Snrnp200 – U5 small nuclear ribonucleoprotein 200 kDa helicase in Mus musculus (entries 1 to 225 of 451)

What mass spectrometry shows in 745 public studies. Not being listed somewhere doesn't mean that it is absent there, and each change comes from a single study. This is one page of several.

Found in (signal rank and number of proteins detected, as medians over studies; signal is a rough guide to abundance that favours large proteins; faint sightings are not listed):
• embryo head [rank 31 of 7400 (1 study)]
• colon epithelium (Mus musculus with Citrobacter rodentium) [rank 40 of 6300 (1 study)]
• activated CD4+ T cells [rank 38 of 4600 (2 studies, 32 to 43)]
• LLC cells [rank 41 of 5500 (1 study)]
• B16-F10 cells [rank 49 of 7400 (1 study)]
• N9 microglia [rank 50 of 6300 (1 study)]
• B cells [rank 54 of 6000 (3 studies, 32 to 140)]
• lymph node T cells [rank 67 of 7000 (1 study)]
• ML-1 cells [rank 67 of 7000 (1 study)]
• B16 cells [rank 67 of 5600 (1 study)]
• NSC-34 cells [rank 74 of 6300 (1 study)]
• MH22a cells [rank 76 of 6300 (1 study)]
• naive CD4+ T cells [rank 63 of 3500 (4 studies, 53 to 210)]
• spermatocytes [rank 93 of 7000 (1 study)]
• spleen B cells [rank 89 of 5900 (2 studies, 86 to 92)]
• adipose tissue [rank 100 of 6500 (1 study)]
• Th2 cells [rank 110 of 7200 (2 studies, 78 to 140)]
• forebrain [rank 110 of 7600 (1 study)]
• spinal cord stem cell cultures [rank 97 of 4900 (1 study)]
• spermatogonia [rank 110 of 5900 (2 studies, 100 to 120)]
• activated B cells [rank 130 of 7800 (2 studies, 97 to 160)]
• fibroblasts [rank 120 of 6400 (2 studies, 100 to 140)]
• retinal progenitor cells [rank 100 of 4700 (1 study)]
• dendritic cells [rank 37 of 560 (1 study)]
• muscle satellite cells [rank 84 of 2700 (1 study)]
• E0771 cells [rank 130 of 6000 (1 study)]
• cortical neurons (Mus musculus with West Nile virus) [rank 120 of 4800 (1 study)]
• blood progenitor cells [rank 180 of 8300 (1 study)]
• neocortex [rank 140 of 5100 (1 study)]
• bone marrow pro/pre-B cells [rank 130 of 4200 (1 study)]
• spinal cord neural stem cells [rank 150 of 5400 (1 study)]
• Hoxb8-FL cells [rank 110 of 2600 (1 study)]
• liver sinusoidal endothelial cells [rank 170 of 6500 (1 study)]
• somites [rank 190 of 7500 (1 study)]
• gastruloids [rank 150 of 5000 (1 study)]
• kidney medullary cells [rank 140 of 4200 (1 study)]
• dorsal root ganglion macrophages [rank 95 of 1900 (1 study)]
• anterior presomitic mesoderm [rank 200 of 7500 (1 study)]
• Ba/F3 cells [rank 160 of 4900 (3 studies, 150 to 190)]
• AML cells [rank 180 of 5600 (1 study)]
• activated splenocytes [rank 170 of 5000 (1 study)]
• lung fibroblasts [rank 210 of 7100 (1 study)]
• spleen T cells [rank 140 of 3300 (1 study)]
• T cells [rank 180 of 5100 (4 studies, 39 to 640)]
• alveolar type 2 cells [rank 160 of 3700 (1 study)]
• T-cell blasts [rank 170 of 4100 (1 study)]
• cytotoxic T cells [rank 230 of 6600 (5 studies, 200 to 300)]
• posterior presomitic mesoderm [rank 240 of 7400 (1 study)]
• naive CD8+ T cells [rank 200 of 4700 (2 studies, 130 to 260)]
• CD4+ T cells [rank 220 of 6100 (9 studies, middle half 84 to 460)]
• Th17 cells [rank 200 of 4600 (2 studies, 140 to 250)]
• MutuDC cells [rank 240 of 6400 (1 study)]
• iKras PDAC cells [rank 210 of 5100 (1 study)]
• liver endothelial cells [rank 190 of 4100 (1 study)]
• head [rank 230 of 5800 (1 study)]
• immortalized macrophages [rank 220 of 4900 (1 study)]
• preMegE bone marrow progenitors [rank 210 of 4200 (1 study)]
• lineage-negative bone marrow cells [rank 210 of 4000 (1 study)]
• glomeruli [rank 350 of 9700 (1 study)]
• preosteoclasts [rank 270 of 5600 (1 study)]
• skin fibroblasts [rank 270 of 5400 (1 study)]
• lung tumor [rank 260 of 5000 (2 studies, 120 to 400)]
• preCFU-E bone marrow progenitors [rank 250 of 4400 (1 study)]
• glomerular endothelial cells [rank 240 of 4000 (1 study)]
• colon epithelial cells [rank 270 of 4700 (5 studies, 61 to 410)]
• podocytes [rank 310 of 5500 (2 studies, 290 to 330)]
• Y1 cells [rank 250 of 3400 (1 study)]
• tail tendon [rank 210 of 2300 (1 study)]
• LM3 cells [rank 330 of 5800 (1 study)]
• CLU177 cells [rank 280 of 4100 (1 study)]
• neural progenitor cells [rank 210 of 2400 (3 studies, 200 to 560)]
• neural stem cells [rank 260 of 3600 (4 studies, 170 to 720)]
• induced regulatory T cells [rank 270 of 3800 (1 study)]
• blood basophils [rank 280 of 3700 (1 study)]
• hepatoma cells [rank 420 of 8600 (1 study)]
• diaphragm [rank 360 of 6100 (1 study)]
• embryonic stem cells [rank 330 of 4900 (26 studies, middle half 170 to 820)]
• mesangial cells [rank 290 of 3500 (1 study)]
• thalamus [rank 460 of 8800 (1 study)]
• alveolar macrophages [rank 330 of 4000 (1 study)]
• lung neutrophils [rank 340 of 4000 (2 studies, 310 to 360)]
• neural retina [rank 420 of 6200 (2 studies, 210 to 620)]
• bone marrow neutrophils [rank 330 of 3700 (4 studies, 230 to 1100)]
• fetal liver HSPCs [rank 350 of 3800 (1 study)]
• cortical thymic epithelial cells [rank 310 of 2900 (1 study)]
• KP-1 cells [rank 360 of 3600 (1 study)]
• LSK hematopoietic stem and progenitor cells [rank 230 of 1500 (1 study)]
• mIMCD-3 cells [rank 420 of 5100 (2 studies, 190 to 660)]
• forebrain excitatory neurons [rank 410 of 4700 (1 study)]
• hepatocellular carcinoma tumor [rank 200 of 1100 (1 study)]
• round spermatids [rank 480 of 6100 (2 studies, 140 to 810)]
• splenic CD4+ T cells [rank 250 of 1700 (1 study)]
• NCU10K cells [rank 370 of 3600 (1 study)]
• testis [rank 450 of 5200 (9 studies, middle half 230 to 550)]
• peritoneal exudate cells [rank 440 of 4700 (1 study)]
• distal colon [rank 490 of 6000 (1 study)]
• superior mesenteric artery [rank 320 of 2400 (1 study)]
• inhibitory forebrain neurons [rank 400 of 3800 (1 study)]
• peritoneal mast cells [rank 460 of 4700 (1 study)]
• proximal colon [rank 510 of 5900 (1 study)]
• bone marrow monocytes [rank 440 of 4100 (1 study)]
• intestinal organoids [rank 470 of 4600 (3 studies, 390 to 820)]
• intestinal crypt (Paneth cell-enriched) [rank 220 of 1000 (1 study)]
• bEnd.3 cells [rank 520 of 5300 (2 studies, 230 to 810)]
• blastocyst [rank 480 of 4300 (4 studies, 260 to 730)]
• NIH-3T3 cells [rank 480 of 4300 (9 studies, middle half 340 to 790)]
• bone marrow stromal cells [rank 210 of 800 (1 study)]
• primary myoblasts [rank 530 of 5000 (2 studies, 180 to 890)]
• colon (Mus musculus with Citrobacter rodentium) [rank 520 of 4700 (1 study)]
• ileum [rank 470 of 3800 (2 studies, 400 to 540)]
• cortical astrocytes [rank 480 of 3900 (2 studies, 190 to 770)]
• cortical cultures (Mus musculus with Human alphaherpesvirus 1) [rank 490 of 4100 (1 study)]
• Hoxb8 progenitor cells [rank 530 of 4800 (1 study)]
• CD8+ T cells [rank 620 of 6500 (15 studies, middle half 180 to 810)]
• reprogrammed hepatocytes [rank 490 of 3800 (1 study)]
• bone marrow [rank 530 of 4400 (4 studies, 390 to 940)]
• EpH4 cells [rank 340 of 1800 (1 study)]
• back skin [rank 480 of 3600 (1 study)]
• gastric epithelial cells [rank 540 of 4400 (1 study)]
• CT26 cells [rank 380 of 2100 (1 study)]
• pre-B cells [rank 450 of 3000 (2 studies, 170 to 730)]
• spinal cord macrophages [rank 770 of 8400 (1 study)]
• forepaw [rank 500 of 3500 (1 study)]
• J774A.1 cells [rank 650 of 5900 (1 study)]
• MIN6 cells [rank 630 of 5600 (2 studies, 280 to 990)]
• MEF cells [rank 610 of 5100 (1 study)]
• hematopoietic stem cells [rank 340 of 1500 (3 studies, 280 to 470)]
• pluripotent stem cells [rank 720 of 7000 (1 study)]
• muscle stem cells [rank 660 of 5900 (2 studies, 640 to 670)]
• Pfa1 cells [rank 550 of 4100 (1 study)]
• Hepa 1-6 cells [rank 780 of 7800 (1 study)]
• thymus [rank 780 of 7800 (3 studies, 720 to 1000)]
• marginal zone B cells [rank 630 of 4900 (1 study)]
• leukemia stem cells [rank 700 of 6100 (2 studies, 640 to 750)]
• splenic marginal zone B cells [rank 630 of 4900 (1 study)]
• natural killer cells [rank 610 of 4600 (2 studies, 260 to 950)]
• cerebral microvessels [rank 430 of 2300 (1 study)]
• spleen [rank 720 of 6300 (12 studies, middle half 250 to 950)]
• TtT/GF cells [rank 400 of 2000 (1 study)]
• intestinal villus [rank 290 of 1000 (1 study)]
• mixed forebrain culture [rank 540 of 3300 (1 study)]
• dentate gyrus granule cell layer [rank 570 of 3700 (1 study)]
• Neuro-2a cells [rank 670 of 5200 (4 studies, 420 to 870)]
• cortical cultures [rank 490 of 2700 (2 studies, 410 to 560)]
• immortalized bone marrow-derived macrophages [rank 650 of 4800 (4 studies, 300 to 2400)]
• bone marrow inflammatory monocytes [rank 770 of 6700 (1 study)]
• cardiac outflow tract [rank 750 of 6200 (1 study)]
• GT1-7 cells [rank 620 of 4200 (1 study)]
• BMA3.1A7 cells [rank 710 of 5500 (1 study)]
• embryonic fibroblasts [rank 680 of 4800 (26 studies, middle half 450 to 1000)]
• pancreatic epithelial cells [rank 720 of 5400 (1 study)]
• rod photoreceptors [rank 320 of 1100 (1 study)]
• osteoclasts [rank 580 of 3400 (1 study)]
• IMG microglial cells [rank 870 of 7700 (2 studies, 680 to 1100)]
• cardiac endothelial cells [rank 460 of 2100 (1 study)]
• large intestine [rank 880 of 7300 (1 study)]
• mini-oocytes [rank 810 of 6000 (1 study)]
• ovary [rank 870 of 6900 (2 studies, 260 to 1500)]
• embryo [rank 770 of 5400 (2 studies, 220 to 1300)]
• pericytes [rank 750 of 5000 (1 study)]
• neuroblastoma tumor [rank 980 of 8200 (2 studies, 650 to 1300)]
• lens [rank 600 of 3100 (2 studies, 500 to 710)]
• hematopoietic progenitor cells [rank 880 of 6600 (1 study)]
• CGR8 cells [rank 850 of 6000 (1 study)]
• astrocytes [rank 910 of 6800 (2 studies, 870 to 960)]
• lung tumor-derived cells [rank 480 of 1800 (1 study)]
• heart endothelial cells [rank 320 of 820 (1 study)]
• cortical neurons [rank 790 of 4900 (9 studies, middle half 230 to 990)]
• BV-2 cells [rank 900 of 6000 (5 studies, 450 to 1500)]
• KPK cells [rank 720 of 3700 (1 study)]
• pancreas [rank 990 of 7000 (3 studies, 270 to 1200)]
• retina [rank 660 of 3000 (16 studies, middle half 310 to 920)]
• brain endothelial cells [rank 730 of 3700 (6 studies, 350 to 1200)]
• stomach [rank 1100 of 7700 (3 studies, 930 to 1400)]
• embryonic cerebral cortex [rank 950 of 6200 (2 studies, 930 to 970)]
• lymph node fibroblastic reticular cells [rank 630 of 2800 (1 study)]
• cortical GFP-negative cells [rank 770 of 3900 (2 studies, 510 to 1000)]
• small cell lung cancer cells [rank 940 of 5700 (1 study)]
• lung [rank 940 of 5700 (18 studies, middle half 670 to 1300)]
• lung adenocarcinoma cells [rank 930 of 5500 (1 study)]
• kidney glomerulus [rank 1200 of 8800 (1 study)]
• kidney [rank 940 of 5500 (22 studies, middle half 580 to 1500)]
• small intestine [rank 980 of 6000 (2 studies, 550 to 1400)]
• lung endothelial cells [rank 390 of 900 (1 study)]
• γδT17 cells [rank 1000 of 6100 (1 study)]
• paw skin [rank 1100 of 6900 (2 studies, 830 to 1300)]
• tenocytes [rank 1000 of 6200 (1 study)]
• activated T cells [rank 620 of 2300 (1 study)]
• granulosa cells [rank 740 of 3200 (1 study)]
• C2C12 cells [rank 1000 of 6100 (2 studies, 940 to 1100)]
• microglia [rank 1000 of 5600 (10 studies, middle half 830 to 1500)]
• AML12 cells [rank 870 of 4100 (3 studies, 200 to 1000)]
• ear dermis [rank 610 of 2000 (1 study)]
• calvaria [rank 940 of 4600 (1 study)]
• macrophages [rank 1000 of 5500 (2 studies, 730 to 1300)]
• skeletal muscle endothelial cells [rank 400 of 810 (1 study)]
• type II pneumocytes [rank 570 of 1600 (1 study)]
• cardiomyocytes [rank 1100 of 5800 (2 studies, 850 to 1300)]
• intestinal smooth muscle [rank 440 of 960 (1 study)]
• prefrontal cortex [rank 1100 of 5600 (4 studies, 420 to 1100)]
• bone marrow-derived macrophages [rank 950 of 4300 (12 studies, middle half 300 to 1600)]
• Hoxb8-derived neutrophils [rank 900 of 3900 (1 study)]
• jejunum [rank 970 of 4500 (4 studies, 360 to 1700)]
• cortical projection neurons [rank 550 of 1400 (1 study)]
• glomerulus [rank 1000 of 5100 (4 studies, 520 to 2400)]
• sublingual gland [rank 910 of 3900 (1 study)]
• RAW264.7 cells [rank 1000 of 4900 (5 studies, 330 to 1600)]
• submandibular gland [rank 910 of 3900 (1 study)]
• C2C12 myotubes [rank 910 of 3800 (3 studies, 600 to 2300)]
• brain [rank 1100 of 5500 (38 studies, middle half 670 to 1700)]
• small intestine epithelium [rank 970 of 4200 (2 studies, 730 to 1200)]
• RAW264.7 cells (Mus musculus with Streptococcus suis) [rank 790 of 2800 (1 study)]
• pancreatic cancer cells [rank 1300 of 7100 (1 study)]
• colon [rank 880 of 3400 (11 studies, middle half 720 to 1500)]
• hippocampal graft (Homo sapiens with Mus musculus) [rank 1300 of 7600 (1 study)]
• primary neurons [rank 1500 of 9200 (1 study)]
• hippocampal slice culture [rank 640 of 1800 (1 study)]
• 1-cell embryo [rank 760 of 2500 (1 study)]
• forearm bone [rank 1200 of 6400 (1 study)]
• cecal submucosal edema [rank 700 of 2100 (1 study)]
• visceral adipose tissue [rank 1400 of 8700 (1 study)]
• splenic red pulp macrophages [rank 1200 of 6400 (1 study)]
• aortic arch [rank 640 of 1700 (1 study)]
• bone marrow-derived dendritic cells [rank 840 of 2900 (2 studies, 790 to 900)]
• intestinal epithelial cells [rank 1400 of 7300 (1 study)]